== Homo sapiens NDUFA7 NADH dehydrogenase [ubiquinone] 1 alpha subcomplex subunit 7 [O95182] (entries 1 to 269 of 808) ==

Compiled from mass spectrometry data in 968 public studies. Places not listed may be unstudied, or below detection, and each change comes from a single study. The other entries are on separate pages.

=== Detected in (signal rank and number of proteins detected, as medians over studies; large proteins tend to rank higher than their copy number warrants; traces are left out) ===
• motor cortex  no. 140 of 3000 (1 study)
• interventricular septum  no. 260 of 5400 (1 study)
• right atrium  no. 260 of 5200 (2 studies, 190 to 320)
• type 1 skeletal muscle fibers  no. 190 of 1900 (1 study)
• type 2 skeletal muscle fibers  no. 210 of 1900 (1 study)
• neurons  no. 390 of 5800 (1 study)
• left atrium  no. 380 of 5300 (1 study)
• left atrial appendage  no. 250 of 2200 (1 study)
• soleus muscle  no. 380 of 4700 (2 studies)
• left ventricle  no. 410 of 5000 (5 studies, 250 to 530)
• double-positive cells  no. 460 of 5800 (1 study)
• intestine  no. 290 of 2200 (1 study)
• heart  no. 340 of 2800 (5 studies, 160 to 540)
• myocardium  no. 350 of 2800 (1 study)
• sensorimotor cortex  no. 380 of 3200 (1 study)
• hippocampus  no. 450 of 4100 (4 studies, 360 to 510)
• glioblastoma primary cells  no. 400 of 3200 (1 study)
• perirhinal cortex  no. 500 of 4900 (1 study)
• jejunal enterocytes  no. 560 of 6200 (1 study)
• cultured adipocytes  no. 550 of 6000 (1 study)
• heart left ventricle  no. 400 of 3100 (5 studies, 310 to 540)
• Merkel cell carcinoma xenograft tumor (Homo sapiens with Mus musculus)  no. 770 of 11000 (1 study)
• CA1 region of hippocampus  no. 560 of 5300 (1 study)
• left ventricle myocardium  no. 400 of 2700 (3 studies, 350 to 1100)
• telencephalic organoids  no. 600 of 5900 (1 study)
• astrocytes (Homo sapiens with Human immunodeficiency virus 1 with Severe acute respiratory syndrome coronavirus 2)  no. 590 of 5600 (1 study)
• mobilized peripheral blood CD34+ cells  no. 760 of 8300 (1 study)
• teratoma  no. 500 of 3400 (1 study)
• prefrontal cortex  no. 620 of 5000 (2 studies, 400 to 840)
• skeletal muscle fibers  no. 420 of 2200 (7 studies, 310 to 880)
• leukemic stem/progenitor cells  no. 800 of 7800 (1 study)
• astrocytes (Homo sapiens with Severe acute respiratory syndrome coronavirus 2)  no. 670 of 5600 (1 study)
• muscle-tendon tissue  no. 500 of 3000 (1 study)
• middle temporal gyrus  no. 520 of 3200 (1 study)
• cerebral cortex  no. 760 of 5500 (5 studies, 490 to 840)
• occipital artery  no. 670 of 4200 (1 study)
• chorionic villus  no. 280 of 680 (1 study)
• NUGC-4 cells  no. 520 of 2300 (1 study)
• entorhinal cortex  no. 770 of 4800 (1 study)
• colon goblet cells  no. 930 of 6800 (1 study)
• skeletal muscle  no. 560 of 2100 (17 studies, middle half 440 to 780)
• hippocampal graft (Homo sapiens with Mus musculus)  no. 1100 of 7600 (1 study)
• iPSC-derived dopaminergic neurons  no. 1200 of 8800 (1 study)
• substantia nigra  no. 860 of 4800 (3 studies, 840 to 1400)
• kidney cortex  no. 840 of 4600 (2 studies, 740 to 950)
• occipital cortex  no. 770 of 3800 (1 study)
• kidney tubules  no. 890 of 5000 (1 study)
• astrocytes  no. 960 of 5600 (1 study)
• AMO-1 cells  no. 810 of 3900 (2 studies, 780 to 840)
• DAOY cells  no. 1100 of 7000 (1 study)
• temporal artery  no. 850 of 4200 (1 study)
• right ventricle myocardium  no. 670 of 2600 (1 study)
• parietal cortex  no. 820 of 3700 (1 study)
• premotor cortex  no. 820 of 3700 (1 study)
• cerebellar cortex  no. 530 of 1500 (1 study)
• iPSC-derived cardiomyocytes  no. 1100 of 6000 (5 studies, 250 to 1900)
• OV231 cells  no. 1200 of 7200 (1 study)
• CuFi-5 cells  no. 880 of 3700 (1 study)
• kidney tubulointerstitium  no. 1200 of 6800 (1 study)
• H460 cells  no. 1100 of 4800 (2 studies, 490 to 1600)
• brain  no. 1100 of 4700 (5 studies, 400 to 1700)
• frontal cortex  no. 930 of 3700 (5 studies, 300 to 1900)
• mammary xenograft tumor (Homo sapiens with Mus musculus)  no. 1400 of 8100 (1 study)
• KCNR cells  no. 1400 of 8700 (1 study)
• low-grade serous ovarian carcinoma cell lines  no. 1200 of 5500 (1 study)
• sperm  no. 1100 of 4500 (4 studies, 710 to 4500)
• colon organoids  no. 1400 of 7500 (1 study)
• right atrial appendage  no. 1000 of 3900 (1 study)
• proximal tubular epithelial cells  no. 1300 of 6400 (1 study)
• pericytes (Homo sapiens with Severe acute respiratory syndrome coronavirus 2)  no. 1300 of 6500 (1 study)
• kidney  no. 880 of 3000 (7 studies, 420 to 1800)
• retina  no. 1000 of 4100 (2 studies, 660 to 1400)
• CD4+CCR6+ T cells  no. 1200 of 5000 (1 study)
• BE(2)-C cells  no. 1400 of 7400 (1 study)
• myotubes  no. 1000 of 3700 (2 studies, 650 to 1400)
• outer foreskin  no. 420 of 600 (1 study)
• anterior lens capsule  no. 1300 of 5500 (1 study)
• valve interstitial cells  no. 1500 of 7600 (1 study)
• temporal cortex  no. 1300 of 5300 (1 study)
• Huh7 cells (Homo sapiens with MERS coronavirus)  no. 1400 of 6900 (1 study)
• ileum  no. 1000 of 3500 (1 study)
• H1944 cells  no. 920 of 2700 (1 study)
• LP-1 cells  no. 1600 of 8100 (1 study)
• primary hepatocytes  no. 1300 of 4900 (3 studies, 1100 to 1500)
• pericytes (Homo sapiens with Human immunodeficiency virus 1 with Severe acute respiratory syndrome coronavirus 2)  no. 1400 of 6500 (1 study)
• SK-N-BE(2) cells  no. 1500 of 6600 (2 studies, 1000 to 1900)
• hepatocytes  no. 1100 of 3500 (7 studies, 490 to 1600)
• memory T cells  no. 1400 of 5500 (1 study)
• iPSC-derived microglia  no. 1500 of 6500 (3 studies, 1200 to 3300)
• jejunal mucosa  no. 1500 of 6400 (1 study)
• MD55A3 cells  no. 1600 of 7700 (1 study)
• skin organoid epidermis  no. 1600 of 7100 (1 study)
• RPTEC/TERT1 cells  no. 1200 of 4000 (1 study)
• subcutaneous adipose tissue  no. 1300 of 4800 (2 studies, 740 to 1800)
• NBL-S cells  no. 1200 of 3900 (1 study)
• pancreatic ductal adenocarcinoma xenograft (Homo sapiens with Mus musculus)  no. 990 of 2800 (1 study)
• craniopharyngioma  no. 1100 of 3600 (1 study)
• dorsolateral prefrontal cortex  no. 1000 of 2800 (1 study)
• placental villi  no. 1100 of 3200 (1 study)
• prostate tumor orthograft (Homo sapiens with Mus musculus)  no. 1000 of 3000 (1 study)
• skin tumor  no. 1600 of 6500 (1 study)
• temporal lobe  no. 1200 of 3800 (1 study)
• neutrophils  no. 1200 of 3800 (2 studies, 620 to 1700)
• CD34+ hematopoietic stem/progenitor cells  no. 1600 of 7000 (1 study)
• cerebellum  no. 1200 of 3700 (5 studies, 970 to 1900)
• transplanted colon organoids  no. 1300 of 4700 (1 study)
• A549 cells (Homo sapiens with Influenza A virus)  no. 1800 of 8600 (3 studies, 1100 to 3400)
• 293T cells  no. 1700 of 7600 (1 study)
• microglia  no. 1700 of 7200 (1 study)
• terminal ileum  no. 770 of 1500 (1 study)
• MAST109 cells  no. 1900 of 8700 (1 study)
• H1975 cells  no. 1100 of 3000 (1 study)
• nasal mucosa  no. 1300 of 4000 (1 study)
• ascending colon  no. 950 of 2300 (1 study)
• bone marrow plasma cells  no. 1400 of 4900 (2 studies, 970 to 1900)
• prostate cancer organoids  no. 1700 of 7100 (1 study)
• exocrine pancreas  no. 1500 of 5800 (2 studies, 1200 to 1900)
• N/TERT-1 keratinocytes  no. 1700 of 6900 (1 study)
• intracellular in epithelial cells (Pseudomonas aeruginosa with Homo sapiens)  no. 1300 of 4200 (1 study)
• stem cell-derived islets  no. 1400 of 4700 (1 study)
• RPMI-8226 cells  no. 1600 of 6200 (2 studies, 890 to 2300)
• 293T cells (Homo sapiens with Severe acute respiratory syndrome coronavirus 2)  no. 1800 of 7600 (1 study)
• cardiac organoids  no. 1500 of 5200 (2 studies, 1300 to 1700)
• NB1 cells  no. 1900 of 8300 (2 studies, 1700 to 2100)
• LNCaP AI cells  no. 1700 of 6700 (1 study)
• liver sinusoidal endothelial cells  no. 1700 of 6800 (1 study)
• proximal colon  no. 820 of 1600 (1 study)
• aortic endothelial cells  no. 1600 of 6100 (2 studies, 1000 to 2200)
• pancreatic islets  no. 1400 of 4700 (3 studies, 1400 to 1700)
• thoracic aorta  no. 1700 of 6800 (1 study)
• EBC-1 cells  no. 1500 of 5000 (2 studies, 1300 to 1700)
• TEX cells  no. 1700 of 6800 (1 study)
• HPAF-II cells  no. 920 of 1900 (1 study)
• pericytes  no. 1700 of 6500 (1 study)
• OCI cells  no. 1100 of 2900 (1 study)
• induced regulatory T cells  no. 1300 of 3500 (1 study)
• kidney endothelial cells  no. 2000 of 8500 (1 study)
• OPM-2 cells  no. 1900 of 8100 (1 study)
• adrenal gland  no. 1700 of 6300 (3 studies, 1100 to 2100)
• high-grade glioma  no. 1500 of 4600 (1 study)
• breast tumor  no. 1600 of 5700 (2 studies, 1200 to 2100)
• OVCAR-3 cells  no. 1900 of 7300 (3 studies, 1400 to 4600)
• monocytes  no. 1400 of 3900 (1 study)
• MCF7-TR cells  no. 780 of 1300 (1 study)
• BLM cells  no. 1900 of 7700 (1 study)
• RPE1 cells  no. 1500 of 4600 (3 studies, 1300 to 2100)
• Mast97 cells  no. 2000 of 8700 (1 study)
• placental villi (Homo sapiens with Zika virus)  no. 1200 of 3200 (1 study)
• esophagus  no. 1500 of 4600 (4 studies, 820 to 2700)
• naive T cells  no. 1600 of 5400 (1 study)
• tumor  no. 1800 of 6200 (1 study)
• iPSC-derived astrocytes  no. 1800 of 6800 (3 studies, 1600 to 3300)
• Huh7 cells  no. 1900 of 7400 (9 studies, middle half 1700 to 2700)
• A431 cells  no. 2000 of 7900 (3 studies, 1900 to 3300)
• hepatic stellate cells  no. 1800 of 6400 (1 study)
• coronary artery endothelial cells  no. 1400 of 3900 (2 studies, 1100 to 1700)
• lung adenocarcinoma cells  no. 1900 of 7100 (2 studies, 1400 to 2400)
• CD4+ T cells  no. 2000 of 7700 (2 studies, 1700 to 2300)
• LS180 cells  no. 2400 of 11000 (1 study)
• VCaP cells  no. 1800 of 6300 (2 studies, 1500 to 2200)
• liver endothelial cells  no. 2100 of 8400 (1 study)
• CD4+ CAR-T cells  no. 1600 of 5100 (1 study)
• SW620 cells  no. 1900 of 6800 (3 studies, 1800 to 2100)
• AML cells  no. 1800 of 5800 (4 studies, 1200 to 1800)
• NCI-H1975 cells  no. 2100 of 7900 (1 study)
• pancreatic tumor  no. 2000 of 7600 (1 study)
• C3A cells  no. 1400 of 3400 (1 study)
• Caco-2 cells  no. 1900 of 6300 (2 studies, 1700 to 2000)
• lung endothelial cells  no. 2200 of 8500 (1 study)
• MOLM-13 cells  no. 2000 of 7600 (2 studies, 1600 to 2500)
• MKN45 cells  no. 1200 of 2400 (1 study)
• meningioma  no. 1100 of 2100 (1 study)
• distal colon  no. 930 of 1600 (1 study)
• alveolar type 2 epithelial cells  no. 1200 of 2600 (1 study)
• Ishikawa cells  no. 2000 of 6800 (1 study)
• BT40 cells  no. 1600 of 4600 (1 study)
• gastric cancer cell lines  no. 2100 of 7500 (1 study)
• luminal progenitor cells  no. 1800 of 5800 (1 study)
• synovial membrane  no. 2000 of 7000 (1 study)
• head and neck squamous cell carcinoma tumor  no. 2300 of 9200 (1 study)
• bone marrow mesenchymal stem cells  no. 1600 of 4400 (2 studies, 580 to 2600)
• meninges  no. 1200 of 2400 (1 study)
• hepatocyte spheroids  no. 1400 of 3200 (3 studies, 1100 to 1800)
• pelvis bone marrow  no. 1800 of 5500 (1 study)
• PEO1 cells  no. 1900 of 6300 (1 study)
• iris  no. 1300 of 2800 (1 study)
• olfactory bulb  no. 1400 of 3000 (2 studies, 1200 to 1500)
• colon submucosa/wall  no. 1400 of 3000 (1 study)
• HepG2 cells  no. 1900 of 5800 (19 studies, middle half 1700 to 2400)
• pancreas  no. 1700 of 4400 (4 studies, 1500 to 2300)
• induced hepatocytes  no. 1900 of 5900 (1 study)
• OCI-AML5 cells  no. 1900 of 5900 (1 study)
• induced neurons  no. 2200 of 7600 (3 studies, 1700 to 2900)
• brain endothelial cells  no. 2300 of 8500 (1 study)
• liver  no. 1800 of 4800 (16 studies, middle half 1400 to 2100)
• KYSE-270 cells  no. 2300 of 8300 (1 study)
• OCI-AML3 cells  no. 1800 of 5200 (2 studies, 1800 to 1900)
• platelets  no. 1500 of 3500 (4 studies, 770 to 2300)
• Ewing sarcoma cells  no. 2200 of 7300 (1 study)
• cardiac endothelial cells  no. 2300 of 8400 (1 study)
• SaOS-2 cells  no. 1900 of 5400 (2 studies, 850 to 2900)
• hematopoietic stem cells  no. 1500 of 3500 (1 study)
• peripheral blood leukocytes  no. 1600 of 4100 (1 study)
• colon  no. 1700 of 4400 (4 studies, 690 to 2400)
• SIG-M5 cells  no. 2000 of 5800 (1 study)
• white matter  no. 1600 of 3600 (3 studies, 1300 to 1800)
• Flp-In T-REx 293 cells  no. 2400 of 8300 (1 study)
• medulloblastoma  no. 2300 of 7700 (2 studies, 2200 to 2300)
• internal thoracic artery endothelial cells  no. 1400 of 3000 (1 study)
• U-87 MG cells  no. 2200 of 7400 (3 studies, 2000 to 4200)
• enteroids  no. 2100 of 6300 (1 study)
• medulloblastoma tumor  no. 2400 of 8300 (1 study)
• skull  no. 1900 of 5100 (1 study)
• HK-2 cells  no. 1800 of 4600 (2 studies, 1300 to 2300)
• iPSC-derived cardiac cells  no. 2200 of 6800 (1 study)
• iPSC-derived macrophages  no. 1900 of 5300 (3 studies, 1200 to 2900)
• SK-MEL-28 cells  no. 2200 of 7000 (2 studies, 1800 to 2600)
• MCF10A cells  no. 2000 of 5600 (9 studies, middle half 1600 to 2200)
• SK-MEL-147 cells  no. 2300 of 8000 (1 study)
• PANC-1 cells  no. 2300 of 7800 (3 studies, 1800 to 4000)
• monocyte-derived macrophages  no. 2000 of 5700 (5 studies, 1100 to 3100)
• Huh7 cells (Homo sapiens with Severe acute respiratory syndrome coronavirus 2)  no. 2000 of 5900 (2 studies, 1700 to 2400)
• 2-cell embryo  no. 2100 of 6100 (1 study)
• A549 cells (Homo sapiens with Severe acute respiratory syndrome coronavirus 2)  no. 1800 of 4500 (3 studies, 1400 to 2000)
• amygdala  no. 1100 of 1700 (1 study)
• osteoblasts  no. 2200 of 7100 (1 study)
• A-498 cells  no. 2300 of 7400 (1 study)
• coronary artery smooth muscle cells  no. 1700 of 4000 (1 study)
• ovarian tumor  no. 2300 of 7300 (3 studies, 2100 to 2900)
• bile duct  no. 1800 of 4600 (1 study)
• HFF-1 cells (Homo sapiens with Human betaherpesvirus 5)  no. 1900 of 5100 (1 study)
• germinal vesicle oocytes  no. 2100 of 6000 (1 study)
• epidermis of skin equivalent  no. 1600 of 3700 (1 study)
• aortic smooth muscle cells  no. 2000 of 5300 (1 study)
• iPSC-derived endothelial cells  no. 2200 of 6700 (1 study)
• keratinocytes  no. 1700 of 4000 (5 studies, 1200 to 2700)
• OCI-AML2 cells  no. 2000 of 5200 (2 studies, 1400 to 2600)
• activated CD4+ T cells  no. 1600 of 3400 (1 study)
• skull bone marrow  no. 1800 of 4300 (1 study)
• HT-29 cells  no. 2500 of 8300 (4 studies, 1600 to 4500)
• iPSC-derived astrocytes (Homo sapiens with JC polyomavirus)  no. 2400 of 7600 (1 study)
• melanoma tumor  no. 1400 of 2700 (1 study)
• RMG-1 cells  no. 1400 of 2500 (1 study)
• HEK293T cells  no. 2100 of 5700 (27 studies, middle half 1600 to 2700)
• THP-1 cells  no. 2200 of 6100 (9 studies, middle half 1600 to 2700)
• VL-17A cells  no. 2200 of 6100 (1 study)
• BeWo b30 cells  no. 1800 of 4000 (1 study)
• Expi293F cells  no. 1600 of 3400 (1 study)
• cerebral organoids  no. 2400 of 7200 (4 studies, 2100 to 3300)
• NCI-H292 cells  no. 2200 of 6000 (1 study)
• QH cells  no. 1700 of 3500 (1 study)
• Hep3B2.1-7 cells  no. 2300 of 6600 (1 study)
• brown adipocytes  no. 1500 of 3100 (1 study)
• iPSC-derived midbrain dopaminergic neurons  no. 2300 of 6800 (2 studies, 990 to 3600)
• giant cell tumor of bone cells  no. 2400 of 7000 (1 study)
• iPSC-derived neuronal cells  no. 2500 of 7600 (1 study)
• Huh7 xenograft tumor (Homo sapiens with Mus musculus)  no. 1900 of 4400 (1 study)
• pancreatic neuroendocrine neoplasm  no. 2300 of 7000 (1 study)
• prostate  no. 1900 of 4700 (2 studies, 1700 to 2200)
• colon mucosa  no. 1700 of 3700 (4 studies, 1100 to 3100)
• fibroblasts (Homo sapiens with Murine respirovirus)  no. 2400 of 7300 (1 study)
• neural progenitor cells  no. 2400 of 7300 (3 studies, 710 to 3700)
• SW480 cells  no. 2400 of 7400 (6 studies, 1600 to 4500)
• blood outgrowth endothelial cells  no. 2600 of 8300 (1 study)
• HLE-B3 cells  no. 1900 of 4600 (1 study)
• intestinal organoid monolayers (Homo sapiens with microbial community)  no. 2300 of 6300 (1 study)
• AML blasts  no. 2000 of 5000 (1 study)
• jejunal enteroids  no. 2400 of 6700 (1 study)
• HEK293T cells (Homo sapiens with Severe acute respiratory syndrome coronavirus 2)  no. 2100 of 5200 (1 study)